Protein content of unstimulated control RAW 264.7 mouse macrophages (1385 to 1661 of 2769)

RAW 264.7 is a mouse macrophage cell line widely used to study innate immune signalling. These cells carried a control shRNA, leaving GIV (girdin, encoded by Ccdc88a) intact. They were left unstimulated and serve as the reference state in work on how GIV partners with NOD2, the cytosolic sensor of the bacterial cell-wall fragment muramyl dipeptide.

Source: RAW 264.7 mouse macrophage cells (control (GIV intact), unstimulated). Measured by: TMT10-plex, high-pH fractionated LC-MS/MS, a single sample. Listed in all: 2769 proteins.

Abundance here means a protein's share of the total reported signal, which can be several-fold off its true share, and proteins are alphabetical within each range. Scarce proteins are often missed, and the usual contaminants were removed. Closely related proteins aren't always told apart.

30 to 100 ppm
- Aatf, Protein AATF [Q9JKX4]
- Acot2, Acyl-coenzyme A thioesterase 2, mitochondrial [Q9QYR9]
- Acp6, Lysophosphatidic acid phosphatase type 6 [Q8BP40]
- Actbl2, Beta-actin-like protein 2 [Q8BFZ3]
- Adam17, Disintegrin and metalloproteinase domain-containing protein 17 [Q9Z0F8]
- Adamts14, Protein Adamts14 [E9PX39]
- Adissp, Adipose-secreted signaling protein [Q9D1K7]
- Adrm1b, Proteasomal ubiquitin receptor ADRM1 [A0A0A6YVU8]
- Adss2, Adenylosuccinate synthetase isozyme 2 [P46664]
- Aip, AH receptor-interacting protein [O08915]
- Akap8, A-kinase anchor protein 8 [Q9DBR0]
- Amdhd2, N-acetylglucosamine-6-phosphate deacetylase [Q8JZV7]
- Ankfy1, Rabankyrin-5 [Q810B6]
- Anp32a, Acidic leucine-rich nuclear phosphoprotein 32 family member A [O35381]
- Ap3m2, AP-3 complex subunit mu-2 [Q8R2R9]
- App, Amyloid-beta precursor protein [P12023]
- Arfgap2, ADP-ribosylation factor GTPase-activating protein 2 [Q99K28]
- Arhgef1, Rho guanine nucleotide exchange factor 1 [Q61210]
- Arhgef7, Rho guanine nucleotide exchange factor 7 [Q9ES28]
- Arid1a, AT-rich interactive domain-containing protein 1A [A2BH40]
- Arl8a, ADP-ribosylation factor-like protein 8A [Q8VEH3]
- Arpc4, Actin-related protein 2/3 complex subunit 4 [P59999]
- Ash2l, Set1/Ash2 histone methyltransferase complex subunit ASH2 [Q91X20]
- Atad1, Outer mitochondrial transmembrane helix translocase [Q9D5T0]
- Atf3, Cyclic AMP-dependent transcription factor ATF-3 [Q60765]
- Atp5mk, ATP synthase F(0) complex subunit k, mitochondrial [Q78IK2]
- Atp6v1h, V-type proton ATPase subunit H [Q8BVE3]
- B4galt5, Beta-1,4-galactosyltransferase 5 [Q9JMK0]
- Bag1, BAG family molecular chaperone regulator 1 [Q60739]
- Bag3, BAG family molecular chaperone regulator 3 [Q9JLV1]
- Bloc1s4, Biogenesis of lysosome-related organelles complex 1 subunit 4 [Q8VED2]
- Bmp2k, BMP-2-inducible protein kinase [Q91Z96]
- Bsg, Basigin [P18572]
- Btk, Tyrosine-protein kinase BTK [P35991]
- Ca13, Carbonic anhydrase 13 [Q9D6N1]
- Capn2, Calpain-2 catalytic subunit [O08529]
- Cavin1, Caveolae-associated protein 1 [O54724]
- Cbr1, Carbonyl reductase [NADPH] 1 [P48758]
- Cbr4, 3-oxoacyl-[acyl-carrier-protein] reductase [Q91VT4]
- Ccdc25, Coiled-coil domain-containing protein 25 [Q78PG9]
- Ccdc86, Coiled-coil domain-containing protein 86 [Q9JJ89]
- Ccdc9, Coiled-coil domain-containing protein 9 [Q8VC31]
- Ccdc93, Coiled-coil domain-containing protein 93 [Q7TQK5]
- Cd74, H-2 class II histocompatibility antigen gamma chain [P04441]
- Cdk13, Cyclin-dependent kinase 13 [Q69ZA1]
- Cfp, Properdin [P11680]
- Cherp, Calcium homeostasis endoplasmic reticulum protein [Q8CGZ0]
- Ciapin1, Anamorsin [Q8WTY4]
- Cln5, Bis(monoacylglycero)phosphate synthase CLN5 [Q3UMW8]
- Clns1a, Methylosome subunit pICln [Q61189]
- Clpp, ATP-dependent Clp protease proteolytic subunit, mitochondrial [O88696]
- Col1a2, Collagen alpha-2(I) chain [Q01149]
- Commd2, COMM domain-containing protein 2 [Q8BXC6]
- Copb2, Coatomer subunit beta' [O55029]
- Cope, Coatomer subunit epsilon [O89079]
- Cops2, COP9 signalosome complex subunit 2 [P61202]
- Cpd, Carboxypeptidase D [O89001]
- Cpeb4, Cytoplasmic polyadenylation element-binding protein 4 [Q7TN98]
- Crkl, Crk-like protein [P47941]
- Cryab, Alpha-crystallin B chain [P23927]
- Ctbp2, C-terminal-binding protein 2 [P56546]
- Ctnnbl1, Beta-catenin-like protein 1 [Q9CWL8]
- Ctnnd1, Catenin delta-1 [P30999]
- Ctso, Cathepsin O [Q8BM88]
- Cybb, NADPH oxidase 2 [Q61093]
- Daam1, Disheveled-associated activator of morphogenesis 1 [Q8BPM0]
- Dbi, Acyl-CoA-binding protein [P31786]
- Ddi2, Protein DDI1 homolog 2 [A2ADY9]
- Ddx27, Probable ATP-dependent RNA helicase DDX27 [Q921N6]
- Ddx6, Probable ATP-dependent RNA helicase DDX6 [P54823]
- Dhdh, Trans-1,2-dihydrobenzene-1,2-diol dehydrogenase [Q9DBB8]
- Dhodh, Dihydroorotate dehydrogenase (quinone), mitochondrial [O35435]
- Dhx9, ATP-dependent RNA helicase A [O70133]
- Dnajc11, DnaJ homolog subfamily C member 11 [Q5U458]
- Dok2, Docking protein 2 [O70469]
- Eci1, Enoyl-CoA delta isomerase 1, mitochondrial [P42125]
- Ehbp1l1, EH domain-binding protein 1-like protein 1 [Q99MS7]
- Eif1ax, Eukaryotic translation initiation factor 1A, X-chromosomal [Q8BMJ3]
- Ephx1, Epoxide hydrolase 1 [Q9D379]
- Etfdh, Electron transfer flavoprotein-ubiquinone oxidoreductase, mitochondrial [Q921G7]
- Evi2b, Protein EVI2B [Q8VD58]
- Exosc1, Exosome complex component CSL4 [Q9DAA6]
- F7, Coagulation factor VII [P70375]
- Fcgrt, IgG receptor FcRn large subunit p51 [Q61559]
- Fkbp7, Peptidyl-prolyl cis-trans isomerase FKBP7 [O54998]
- Fmr1, Fragile X messenger ribonucleoprotein 1 [P35922]
- Fn3krp, Ketosamine-3-kinase [Q8K274]
- Fxn, Frataxin, mitochondrial [O35943]
- Fxr2, RNA-binding protein FXR2 [Q9WVR4]
- Fxyd5, FXYD domain-containing ion transport regulator 5 [P97808]
- Gabarapl2, Gamma-aminobutyric acid receptor-associated protein-like 2 [P60521]
- Gak, Cyclin-G-associated kinase [Q99KY4]
- Galnt7, N-acetylgalactosaminyltransferase 7 [Q80VA0]
- Gcsh, Glycine cleavage system H protein, mitochondrial [Q91WK5]
- Gigyf2, GRB10-interacting GYF protein 2 [Q6Y7W8]
- Git2, ARF GTPase-activating protein GIT2 [Q9JLQ2]
- Gls, Glutaminase kidney isoform, mitochondrial [D3Z7P3]
- Glyr1, Cytokine-like nuclear factor N-PAC [Q922P9]
- Gm16286, MCG141091 isoform CRA_a [Q9CQX6]
- Gm6576, Protein Gm6576 [F6YTZ4]
- Gnl2, Nucleolar GTP-binding protein 2 [Q99LH1]
- Gsdmd, Gasdermin-D [Q9D8T2]
- Gtf2i, General transcription factor II-I [Q9ESZ8]
- Guk1, Guanylate kinase [Q64520]
- H2bc26, Histone H2B type 3-B [Q8CGP0]
- Hax1, HCLS1-associated protein X-1 [O35387]
- Hbbt1, Beta-globin [A8DUK4]
- Hdac1, Histone deacetylase 1 [O09106]
- Hexim1, Protein HEXIM1 [Q8R409]
- Hibch, 3-hydroxyisobutyryl-CoA hydrolase, mitochondrial [Q8QZS1]
- Hmgb3, High mobility group protein B3 [O54879]
- Hmox1, Heme oxygenase 1 [P14901]
- Hnrnpll, Heterogeneous nuclear ribonucleoprotein L-like [Q921F4]
- Hook3, Protein Hook homolog 3 [Q8BUK6]
- Hpse, Heparanase [Q6YGZ1]
- Hsd17b8, (3R)-3-hydroxyacyl-CoA dehydrogenase [P50171]
- Hsdl1, Inactive hydroxysteroid dehydrogenase-like protein 1 [Q8BTX9]
- Idh3g, Isocitrate dehydrogenase [NAD] subunit gamma 1, mitochondrial [P70404]
- Ifi30, Gamma-interferon-inducible lysosomal thiol reductase [Q9ESY9]
- Igbp1, Immunoglobulin-binding protein 1 [Q61249]
- Iqgap2, Ras GTPase-activating-like protein IQGAP2 [Q3UQ44]
- Irf2bpl, Probable E3 ubiquitin-protein ligase IRF2BPL [Q8K3X4]
- Itgb1, Integrin beta-1 [P09055]
- Kcnh5, Voltage-gated delayed rectifier potassium channel KCNH5 [Q920E3]
- Kif3b, Kinesin-like protein KIF3B [Q61771]
- Kin, DNA/RNA-binding protein KIN17 [Q8K339]
- Klc1, Kinesin light chain 1 [O88447]
- Krt19, Keratin, type I cytoskeletal 19 [P19001]
- Krt7, Keratin, type II cytoskeletal 7 [Q9DCV7]
- Krt90, Protein Krt90 [E9Q1Z0]
- Lman1, Protein ERGIC-53 [Q9D0F3]
- Luc7l, Putative RNA-binding protein Luc7-like 1 [Q9CYI4]
- Lxn, Latexin [P70202]
- Ly86, Lymphocyte antigen 86 [O88188]
- Macf1, Microtubule-actin cross-linking factor 1, isoforms 1/2/3/4 [Q9QXZ0]
- Maoa, Amine oxidase [flavin-containing] A [Q64133]
- Mbp, Myelin basic protein [P04370]
- Me2, NAD-dependent malic enzyme, mitochondrial [Q99KE1]
- Micu1, Calcium uptake protein 1, mitochondrial [Q8VCX5]
- Mndal, Myeloid cell nuclear differentiation antigen-like protein [D0QMC3]
- Mrpl1, Large ribosomal subunit protein uL1m [Q99N96]
- Mrpl15, Large ribosomal subunit protein uL15m [Q9CPR5]
- Mrpl27, Large ribosomal subunit protein bL27m [Q99N92]
- Mrpl40, Large ribosomal subunit protein mL40 [Q9Z2Q5]
- Mrps5, Small ribosomal subunit protein uS5m [Q99N87]
- Mrps9, Small ribosomal subunit protein uS9m [Q9D7N3]
- Mrto4, mRNA turnover protein 4 homolog [Q9D0I8]
- Mtres1, Mitochondrial transcription rescue factor 1 [Q9CQF4]
- Myo18a, Unconventional myosin-XVIIIa [Q9JMH9]
- Nagk, N-acetyl-D-glucosamine kinase [Q9QZ08]
- Nap1l1, Nucleosome assembly protein 1-like 1 [P28656]
- Napa, Alpha-soluble NSF attachment protein [Q9DB05]
- Ncbp3, Nuclear cap-binding protein subunit 3 [Q8BZR9]
- Ncoa5, Nuclear receptor coactivator 5 [Q91W39]
- Ndufa7, NADH dehydrogenase [ubiquinone] 1 alpha subcomplex subunit 7 [Q9Z1P6]
- Ndufb10, NADH dehydrogenase [ubiquinone] 1 beta subcomplex subunit 10 [Q9DCS9]
- Ndufs1, NADH-ubiquinone oxidoreductase 75 kDa subunit, mitochondrial [Q91VD9]
- Ndufv1, NADH dehydrogenase [ubiquinone] flavoprotein 1, mitochondrial [Q91YT0]
- Nifk, MKI67 FHA domain-interacting nucleolar phosphoprotein [Q91VE6]
- Nipsnap2, Protein NipSnap homolog 2 [O55126]
- Nit2, Omega-amidase NIT2 [Q9JHW2]
- Nop58, Nucleolar protein 58 [Q6DFW4]
- Npepps, Puromycin-sensitive aminopeptidase [Q11011]
- Nsd3, Histone-lysine N-methyltransferase NSD3 [Q6P2L6]
- Nt5c3a, Cytosolic 5'-nucleotidase 3A [Q9D020]
- Nub1, NEDD8 ultimate buster 1 [P54729]
- Nudcd3, NudC domain-containing protein 3 [Q8R1N4]
- Nufip2, FMR1-interacting protein NUFIP2 [Q5F2E7]
- Nup153, Nuclear pore complex protein Nup153 [E9Q3G8]
- Nup50, Nuclear pore complex protein Nup50 [Q9JIH2]
- Ogdh, 2-oxoglutarate dehydrogenase complex component E1 [Q60597]
- Ogfr, Opioid growth factor receptor [Q99PG2]
- Optn, Optineurin [Q8K3K8]
- Otub1, Ubiquitin thioesterase OTUB1 [Q7TQI3]
- Padi4, Protein-arginine deiminase type-4 [Q9Z183]
- Pbrm1, Protein polybromo-1 [Q8BSQ9]
- Pdp1, [Pyruvate dehydrogenase [acetyl-transferring]]-phosphatase 1, mitochondrial [Q3UV70]
- Pds5a, Sister chromatid cohesion protein PDS5 homolog A [Q6A026]
- Pgls, 6-phosphogluconolactonase [Q9CQ60]
- Pip5k1c, Phosphatidylinositol 4-phosphate 5-kinase type-1 gamma [O70161]
- Plch1, 1-phosphatidylinositol 4,5-bisphosphate phosphodiesterase eta-1 [Q4KWH5]
- Plin2, Perilipin-2 [P43883]
- Plxna1, Plexin-A1 [P70206]
- Pnpo, Pyridoxine-5'-phosphate oxidase [Q91XF0]
- Pole3, DNA polymerase epsilon subunit 3 [Q9JKP7]
- Polr2e, DNA-directed RNA polymerases I, II, and III subunit RPABC1 [Q80UW8]
- Ppie, Peptidyl-prolyl cis-trans isomerase E [Q9QZH3]
- Ppil3, Peptidyl-prolyl cis-trans isomerase-like 3 [Q9D6L8]
- Ppp1r2, Protein phosphatase inhibitor 2 [Q9DCL8]
- Ppp1r8, Nuclear inhibitor of protein phosphatase 1 [Q8R3G1]
- Ppp2ca, Serine/threonine-protein phosphatase 2A catalytic subunit alpha isoform [P63330]
- Ppp2r1a, Serine/threonine-protein phosphatase 2A 65 kDa regulatory subunit A alpha isoform [Q76MZ3]
- Prg2, Bone marrow proteoglycan [Q61878]
- Prg4, Proteoglycan 4 [Q9JM99]
- Prkar2a, cAMP-dependent protein kinase type II-alpha regulatory subunit [P12367]
- Psma5, Proteasome subunit alpha type-5 [Q9Z2U1]
- Psmd13, 26S proteasome non-ATPase regulatory subunit 13 [Q9WVJ2]
- Ptpmt1, Phosphatidylglycerophosphatase and protein-tyrosine phosphatase 1 [Q66GT5]
- Pycr3, Pyrroline-5-carboxylate reductase 3 [Q9DCC4]
- Q9CWU4, UPF0690 protein C1orf52 homolog
- Rab12, Ras-related protein Rab-12 [P35283]
- Rab1b, Ras-related protein Rab-1B [Q9D1G1]
- Rab4b, Ras-related protein Rab-4B [Q91ZR1]
- Rab8a, Ras-related protein Rab-8A [P55258]
- Rac2, Ras-related C3 botulinum toxin substrate 2 [Q05144]
- Rai14, Ankycorbin [Q9EP71]
- Rala, Ras-related protein Ral-A [P63321]
- Rangap1, Ran GTPase-activating protein 1 [P46061]
- Rap1a, Ras-related protein Rap-1A [P62835]
- Rbbp4, Histone-binding protein RBBP4 [Q60972]
- Rbbp6, E3 ubiquitin-protein ligase RBBP6 [P97868]
- Rbm12, RNA-binding protein 12 [Q8R4X3]
- Rbm19, Probable RNA-binding protein 19 [Q8R3C6]
- Rbm7, RNA-binding protein 7 [Q9CQT2]
- Rbms1, RNA-binding motif, single-stranded-interacting protein 1 [Q91W59]
- Ripk1, Receptor-interacting serine/threonine-protein kinase 1 [Q60855]
- Rnpep, Aminopeptidase B [Q8VCT3]
- Rpl13a, Large ribosomal subunit protein uL13 [P19253]
- Rprd2, Regulation of nuclear pre-mRNA domain-containing protein 2 [Q6NXI6]
- Rps6ka1, Ribosomal protein S6 kinase alpha-1 [P18653]
- Rufy1, RUN and FYVE domain-containing protein 1 [Q8BIJ7]
- Rwdd1, RWD domain-containing protein 1 [Q9CQK7]
- S100a9, Protein S100-A9 [P31725]
- Saa3, Serum amyloid A-3 protein [P04918]
- Sae1, SUMO-activating enzyme subunit 1 [Q9R1T2]
- Sart3, Spliceosome associated factor 3, U4/U6 recycling protein [Q9JLI8]
- Sash3, SAM and SH3 domain-containing protein 3 [Q8K352]
- Scaf8, SR-related and CTD-associated factor 8 [Q6DID3]
- Scfd1, Sec1 family domain-containing protein 1 [Q8BRF7]
- Sco1, Protein SCO1 homolog, mitochondrial [Q5SUC9]
- Scrib, Protein scribble homolog [Q80U72]
- Sec11c, Signal peptidase complex catalytic subunit SEC11C [Q9D8V7]
- Selenoh, Selenoprotein H [Q3UQA7]
- Serpinb10, Serpin B10 [Q8K1K6]
- Serpine1, Plasminogen activator inhibitor 1 [P22777]
- Siae, Sialate O-acetylesterase [P70665]
- Sil1, Nucleotide exchange factor SIL1 [Q9EPK6]
- Skp1, S-phase kinase-associated protein 1 [Q9WTX5]
- Slc23a2, Solute carrier family 23 member 2 [Q9EPR4]
- Slc38a10, Solute carrier family 38 member 10 [Q5I012]
- Smarcc1, SWI/SNF complex subunit SMARCC1 [P97496]
- Smpd1, Sphingomyelin phosphodiesterase [Q04519]
- Snrnp200, U5 small nuclear ribonucleoprotein 200 kDa helicase [Q6P4T2]
- Snrpa1, U2 small nuclear ribonucleoprotein A' [P57784]
- Sntb2, Beta-2-syntrophin [Q61235]
- Snx12, Sorting nexin-12 [O70493]
- Snx30, Sorting nexin-30 [Q8CE50]
- Snx9, Sorting nexin-9 [Q91VH2]
- Stam, Signal transducing adapter molecule 1 [P70297]
- Stk24, Serine/threonine-protein kinase 24 [Q99KH8]
- Sts, Steryl-sulfatase [P50427]
- Stx3, Syntaxin-3 [Q64704]
- Sun2, SUN domain-containing protein 2 [Q8BJS4]
- Sympk, Symplekin [Q80X82]
- Synj1, Synaptojanin-1 [Q8CHC4]
- Tfip11, Tuftelin-interacting protein 11 [Q9ERA6]
- Thumpd1, THUMP domain-containing protein 1 [Q99J36]
- Thyn1, Thymocyte nuclear protein 1 [Q91YJ3]
- Tial1, Nucleolysin TIAR [P70318]
- Tln2, Talin-2 [Q71LX4]
- Tpsb2, Tryptase beta-2 [P21845]
- Trappc4, Trafficking protein particle complex subunit 4 [Q9ES56]
- Trim25, E3 ubiquitin/ISG15 ligase TRIM25 [Q61510]
- Ttn, Titin [A2ASS6]
- Ube2h, Ubiquitin-conjugating enzyme E2 H [P62257]
- Ube2i, SUMO-conjugating enzyme UBC9 [P63280]
- Ubxn6, UBX domain-containing protein 6 [Q99PL6]
- Upf3b, Protein Upf3b [Q3ULL6]
- Uqcrq, Cytochrome b-c1 complex subunit 8 [Q9CQ69]
- Usp14, Ubiquitin carboxyl-terminal hydrolase 14 [Q9JMA1]
- Usp47, Ubiquitin carboxyl-terminal hydrolase 47 [Q8BY87]
- Was, Actin nucleation-promoting factor WAS [P70315]
- Wdr91, WD repeat-containing protein 91 [Q7TMQ7]
- Wwp2, NEDD4-like E3 ubiquitin-protein ligase WWP2 [Q9DBH0]
- Ykt6, Synaptobrevin homolog YKT6 [Q9CQW1]
- Zc3h15, Zinc finger CCCH domain-containing protein 15 [Q3TIV5]
- Znf326, DBIRD complex subunit ZNF326 [O88291]